**asparagine--tRNA ligase (SYNC), Salmo salar**

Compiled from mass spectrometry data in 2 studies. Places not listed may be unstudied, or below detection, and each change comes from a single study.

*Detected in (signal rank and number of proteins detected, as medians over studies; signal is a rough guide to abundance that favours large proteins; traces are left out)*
medulla oblongata — #630 of 9100 (1 study)
pituitary gland — #650 of 9400 (1 study)
skin mucus — #220 of 860 (1 study)
telencephalon — #830 of 9700 (1 study)
cerebellum — #880 of 9300 (1 study)
optic tectum — #1000 of 9400 (1 study)